Title: LPC 15:0_0:0

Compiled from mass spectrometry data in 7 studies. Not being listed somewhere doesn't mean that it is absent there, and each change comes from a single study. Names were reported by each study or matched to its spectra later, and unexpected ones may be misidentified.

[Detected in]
- blood plasma (Homo sapiens): 3 studies
- head (Drosophila melanogaster): 1 study
- U2OS cells (Homo sapiens): 1 study
- blood serum (Mus musculus): 1 study
- blood plasma (Mus musculus): 1 study